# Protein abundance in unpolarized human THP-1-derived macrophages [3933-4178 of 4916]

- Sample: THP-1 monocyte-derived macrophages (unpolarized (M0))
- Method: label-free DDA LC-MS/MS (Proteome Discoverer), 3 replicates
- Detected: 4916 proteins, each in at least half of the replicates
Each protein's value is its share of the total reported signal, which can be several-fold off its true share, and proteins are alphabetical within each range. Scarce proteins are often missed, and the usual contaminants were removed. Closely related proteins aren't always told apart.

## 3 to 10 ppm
- Alpha- and gamma-adaptin-binding protein p34 (AAGAB)
- Protein AAR2 homolog (AAR2)
- Ankyrin repeat and BTB/POZ domain-containing protein 2 (ABTB2)
- Adipose-secreted signaling protein (ADISSP)
- A-kinase anchor protein 13 (AKAP13)
- Dol-P-Man:Man(5)GlcNAc(2)-PP-Dol alpha-1,3-mannosyltransferase (ALG3)
- Anaphase-promoting complex subunit 2 (ANAPC2)
- Amyloid-beta precursor protein (APP)
- Rho GTPase-activating protein 35 (ARHGAP35)
- Armadillo repeat-containing protein 10 (ARMC10)
- Autophagy-related protein 9A (ATG9A)
- Serine-protein kinase ATM (ATM)
- Sarcoplasmic/endoplasmic reticulum calcium ATPase 3 (ATP2A3)
- V-type proton ATPase subunit C 2 (ATP6V1C2)
- BAG family molecular chaperone regulator 4 (BAG4)
- Beclin-1 (BECN1)
- BET1 homolog (BET1)
- Biogenesis of lysosome-related organelles complex 1 subunit 3 (BLOC1S3)
- Bridge-like lipid transfer protein family member 3B (BLTP3B)
- Polycomb complex protein BMI-1 (BMI1)
- Vesicle transport protein SEC20 (BNIP1)
- Calmodulin-regulated spectrin-associated protein 1 (CAMSAP1)
- Caspase recruitment domain-containing protein 6 (CARD6)
- Coiled-coil and C2 domain-containing protein 1A (CC2D1A)
- C-C motif chemokine 3 (CCL3)
- CD2 antigen cytoplasmic tail-binding protein 2 (CD2BP2)
- Cell division cycle protein 20 homolog (CDC20)
- Cyclin-dependent kinase 17 (CDK17)
- Cyclin-dependent kinase 19 (CDK19)
- CDKN2AIP N-terminal-like protein (CDKN2AIPNL)
- Carbohydrate sulfotransferase 11 (CHST11)
- Cyclin-dependent kinases regulatory subunit 1 (CKS1B)
- Chloride channel CLIC-like protein 1 (CLCC1)
- Chloride intracellular channel protein 6 (CLIC6)
- Cap-specific mRNA (nucleoside-2'-O-)-methyltransferase 1 (CMTR1)
- Consortin (CNST)
- Conserved oligomeric Golgi complex subunit 5 (COG5)
- Collagen alpha-2(IX) chain (COL9A2)
- COMM domain-containing protein 2 (COMMD2)
- NADPH-dependent 3-demethoxyubiquinone 3-hydroxylase, mitochondrial (COQ7)
- Cytoplasmic polyadenylation element-binding protein 4 (CPEB4)
- Cleavage stimulation factor subunit 2 tau variant (CSTF2T)
- CTD small phosphatase-like protein 2 (CTDSPL2)
- Protein CASP (CUX1)
- Cytochrome b5 reductase 4 (CYB5R4)
- Cytochrome P450 20A1 (CYP20A1)
- Pre-mRNA-splicing factor ATP-dependent RNA helicase DHX16 (DHX16)
- ATP-dependent RNA helicase DHX58 (DHX58)
- Distal membrane-arm assembly complex protein 2 (DMAC2)
- Dynein axonemal assembly factor 10 (DNAAF10)
- Deoxynucleotidyltransferase terminal-interacting protein 1 (DNTTIP1)
- Dystrobrevin alpha (DTNA)
- ELMO domain-containing protein 2 (ELMOD2)
- Bis(5'-adenosyl)-triphosphatase ENPP4 (ENPP4)
- Ergosterol biosynthetic protein 28 homolog (ERG28)
- ESF1 homolog (ESF1)
- Ethanolamine kinase 1 (ETNK1)
- Exocyst complex component 5 (EXOC5)
- Exocyst complex component 7 (EXOC7)
- Oxaloacetate tautomerase FAHD1, mitochondrial (FAHD1)
- Extracellular serine/threonine protein kinase FAM20C (FAM20C)
- Fanconi anemia group I protein (FANCI)
- FAST kinase domain-containing protein 2, mitochondrial (FASTKD2)
- F-box/LRR-repeat protein 12 (FBXL12)
- F-box only protein 4 (FBXO4)
- F-box only protein 6 (FBXO6)
- Low affinity immunoglobulin epsilon Fc receptor (FCER2)
- Polyphosphoinositide phosphatase (FIG4)
- Peptidyl-prolyl cis-trans isomerase FKBP9 (FKBP9)
- Fos-related antigen 2 (FOSL2)
- FAD-dependent oxidoreductase domain-containing protein 1 (FOXRED1)
- Galactocerebrosidase (GALC)
- Glycine cleavage system H protein, mitochondrial (GCSH)
- Nucleolar GTP-binding protein 2 (GNL2)
- Glucosamine-6-phosphate deaminase 2 (GNPDA2)
- Golgi phosphoprotein 3-like (GOLPH3L)
- General transcription factor 3C polypeptide 2 (GTF3C2)
- Protein deacetylase HDAC6 (HDAC6)
- Histone deacetylase 7 (HDAC7)
- E3 ISG15--protein ligase HERC5 (HERC5)
- HLA class I histocompatibility antigen, alpha chain E (HLA-E)
- High mobility group nucleosome-binding domain-containing protein 5 (HMGN5)
- Protein Hook homolog 3 (HOOK3)
- Inactive hydroxysteroid dehydrogenase-like protein 1 (HSDL1)
- Iron-sulfur cluster assembly factor IBA57, mitochondrial (IBA57)
- Interferon-induced protein with tetratricopeptide repeats 5 (IFIT5)
- Interferon gamma receptor 1 (IFNGR1)
- IGF-like family receptor 1 (IGFLR1)
- U3 small nucleolar ribonucleoprotein protein IMP3 (IMP3)
- Type II inositol 1,4,5-trisphosphate 5-phosphatase (INPP5B)
- Integrator complex subunit 2 (INTS2)
- Integrator complex subunit 5 (INTS5)
- Transcription factor Jun (JUN)
- Uncharacterized protein KIAA0930 (KIAA0930)
- Uncharacterized protein KIAA1143 (KIAA1143)
- Kinase D-interacting substrate of 220 kDa (KIDINS220)
- DNA/RNA-binding protein KIN17 (KIN)
- Kinesin light chain 2 (KLC2)
- Purine nucleoside phosphorylase LACC1 (LACC1)
- Lipid droplet-associated hydrolase (LDAH)
- DNA ligase 4 (LIG4)
- Lymphocyte-specific protein 1 (LSP1)
- Mannosyl-oligosaccharide 1,2-alpha-mannosidase IB (MAN1A2)
- Alpha-mannosidase 2C1 (MAN2C1)
- Mitogen-activated protein kinase kinase kinase 2 (MAP3K2)
- Mitogen-activated protein kinase 3 (MAPK3)
- Mitogen-activated protein kinase 9 (MAPK9)
- Enoyl-[acyl-carrier-protein] reductase, mitochondrial (MECR)
- Mediator of RNA polymerase II transcription subunit 8 (MED8)
- Pyrin (MEFV)
- Methylated-DNA--protein-cysteine methyltransferase (MGMT)
- Calcium uptake protein 2, mitochondrial (MICU2)
- Mitotic deacetylase-associated SANT domain protein (MIDEAS)
- Protein MON2 homolog (MON2)
- U3 small nucleolar ribonucleoprotein protein MPP10 (MPHOSPH10)
- M-phase phosphoprotein 8 (MPHOSPH8)
- C-type mannose receptor 2 (MRC2)
- Large ribosomal subunit protein bL35m (MRPL35)
- Small ribosomal subunit protein uS11m (MRPS11)
- Small ribosomal subunit protein uS14m (MRPS14)
- Small ribosomal subunit protein mS26 (MRPS26)
- NADH-ubiquinone oxidoreductase chain 5 (MT-ND5)
- Methylenetetrahydrofolate reductase (NADPH) (MTHFR)
- Myotubularin-related protein 9 (MTMR9)
- Multivesicular body subunit 12A (MVB12A)
- N-alpha-acetyltransferase 20 (NAA20)
- N-alpha-acetyltransferase 35, NatC auxiliary subunit (NAA35)
- Baculoviral IAP repeat-containing protein 1 (NAIP)
- Cytoplasmic protein NCK2 (NCK2)
- Protein NDRG3 (NDRG3)
- NADH dehydrogenase [ubiquinone] 1 alpha subcomplex assembly factor 2 (NDUFAF2)
- NmrA-like family domain-containing protein 1 (NMRAL1)
- Nucleoplasmin-3 (NPM3)
- Nuclear receptor-binding factor 2 (NRBF2)
- Cytosolic 5'-nucleotidase 3A (NT5C3A)
- 5'-nucleotidase domain-containing protein 3 (NT5DC3)
- 2'-5'-oligoadenylate synthase-like protein (OASL)
- Optic atrophy 3 protein (OPA3)
- Optineurin (OPTN)
- Mitochondrial import inner membrane translocase subunit TIM16 (PAM16)
- Presenilin-associated rhomboid-like protein, mitochondrial (PARL)
- Alpha-parvin (PARVA)
- PAX3- and PAX7-binding protein 1 (PAXBP1)
- Phosphatidylcholine transfer protein (PCTP)
- Dual specificity calcium/calmodulin-dependent 3',5'-cyclic nucleotide phosphodiesterase 1B (PDE1B)
- cGMP-inhibited 3',5'-cyclic phosphodiesterase 3B (PDE3B)
- [Pyruvate dehydrogenase [acetyl-transferring]]-phosphatase 1, mitochondrial (PDP1)
- PHD finger protein 10 (PHF10)
- Pleckstrin homology-like domain family A member 1 (PHLDA1)
- Phosphatidylinositol 4,5-bisphosphate 3-kinase catalytic subunit gamma isoform (PIK3CG)
- Phosphatidylinositol 5-phosphate 4-kinase type-2 beta (PIP4K2B)
- Plasminogen receptor (KT) (PLGRKT)
- Proteolipid protein 2 (PLP2)
- Probable thioesterase PNKD (PNKD)
- DNA-directed RNA polymerase II subunit RPB4 (POLR2D)
- DNA-directed RNA polymerase II subunit RPB11-a (POLR2J)
- Proteasome maturation protein (POMP)
- Protein phosphatase 1L (PPM1L)
- Protein kinase C iota type (PRKCI)
- Presenilin-1 (PSEN1)
- Sulfhydryl oxidase 1 (QSOX1)
- Ras-related protein Rab-24 (RAB24)
- RPA-related protein RADX (RADX)
- Ankycorbin (RAI14)
- RalA-binding protein 1 (RALBP1)
- Ras association domain-containing protein 2 (RASSF2)
- Ras association domain-containing protein 5 (RASSF5)
- RanBP-type and C3HC4-type zinc finger-containing protein 1 (RBCK1)
- Retinol dehydrogenase 13 (RDH13)
- E3 ubiquitin-protein ligase RNF113A (RNF113A)
- E3 ubiquitin-protein ligase RNF126 (RNF126)
- E3 ubiquitin-protein ligase RNF170 (RNF170)
- Remodeling and spacing factor 1 (RSF1)
- Replication termination factor 2 (RTF2)
- Splicing factor, arginine/serine-rich 19 (SCAF1)
- Epimerase family protein SDR39U1 (SDR39U1)
- Serpin B9 (SERPINB9)
- Splicing factor, suppressor of white-apricot homolog (SFSWAP)
- SAGA-associated factor 29 (SGF29)
- Small glutamine-rich tetratricopeptide repeat-containing protein beta (SGTB)
- Serine/threonine-protein kinase SIK3 (SIK3)
- Sodium-dependent phosphate transporter 2 (SLC20A2)
- Glucose-6-phosphate exchanger SLC37A4 (SLC37A4)
- Mothers against decapentaplegic homolog 4 (SMAD4)
- Serine/threonine-protein kinase SMG1 (SMG1)
- Sterol O-acyltransferase 1 (SOAT1)
- Spastin (SPAST)
- SPRY domain-containing protein 4 (SPRYD4)
- Protein SSXT (SS18)
- Signal transducing adapter molecule 2 (STAM2)
- STAM-binding protein (STAMBP)
- STING ER exit protein (STEEP1)
- Serine/threonine-protein kinase 11-interacting protein (STK11IP)
- Synaptogyrin-1 (SYNGR1)
- Synaptojanin-2 (SYNJ2)
- Synaptojanin-2-binding protein (SYNJ2BP)
- TGF-beta-activated kinase 1 and MAP3K7-binding protein 2 (TAB2)
- Transcription initiation factor TFIID subunit 7 (TAF7)
- tRNA (guanosine(18)-2'-O)-methyltransferase TARBP1 (TARBP1)
- Protein TASOR (TASOR)
- TBC1 domain family member 23 (TBC1D23)
- Ribosome quality control complex subunit TCF25 (TCF25)
- Transforming growth factor-beta-induced protein ig-h3 (TGFBI)
- Protein THEM6 (THEM6)
- TIR domain-containing adapter molecule 1 (TICAM1)
- Thymidine kinase 2, mitochondrial (TK2)
- Talin-2 (TLN2)
- Transmembrane protein 106B (TMEM106B)
- Transmembrane protein 11, mitochondrial (TMEM11)
- Transmembrane protein 128 (TMEM128)
- Transmembrane protein 201 (TMEM201)
- Transmembrane protein 263 (TMEM263)
- Transmembrane protein 87A (TMEM87A)
- Apoptosis-stimulating of p53 protein 2 (TP53BP2)
- Protein-tyrosine sulfotransferase 2 (TPST2)
- Trafficking protein particle complex subunit 2B (TRAPPC2B)
- E3 ubiquitin-protein ligase TRIM22 (TRIM22)
- tRNA dimethylallyltransferase (TRIT1)
- tRNA (adenine(58)-N(1))-methyltransferase non-catalytic subunit TRM6 (TRMT6)
- Transient receptor potential cation channel subfamily V member 2 (TRPV2)
- U5 small nuclear ribonucleoprotein TSSC4 (TSSC4)
- Tetratricopeptide repeat protein 13 (TTC13)
- Tetratricopeptide repeat protein 39C (TTC39C)
- Tetratricopeptide repeat protein 9C (TTC9C)
- TELO2-interacting protein 2 (TTI2)
- Twisted gastrulation protein homolog 1 (TWSG1)
- Thioredoxin-like protein 4A (TXNL4A)
- Ubiquitin-associated domain-containing protein 1 (UBAC1)
- Ubiquitin-associated and SH3 domain-containing protein B (UBASH3B)
- Ubiquitin-conjugating enzyme E2 A (UBE2A)
- E3 ubiquitin-protein ligase UBR1 (UBR1)
- U3 small nucleolar RNA-associated protein 14 homolog A (UTP14A)
- Something about silencing protein 10 (UTP3)
- Vacuolar protein sorting-associated protein 37A (VPS37A)
- Serine/threonine-protein kinase VRK2 (VRK2)
- Vesicle transport through interaction with t-SNAREs homolog 1A (VTI1A)
- WD repeat-containing protein 44 (WDR44)
- WD repeat-containing protein 70 (WDR70)
- Protein Wiz (WIZ)
- Protein YIPF5 (YIPF5)
- Protein YIPF6 (YIPF6)
- Protein yippee-like 5 (YPEL5)
- Zinc finger and BTB domain-containing protein 7A (ZBTB7A)
- Zinc finger CCCH domain-containing protein 7B (ZC3H7B)
- Zinc finger CCHC domain-containing protein 3 (ZCCHC3)
- Zinc finger MYM-type protein 4 (ZMYM4)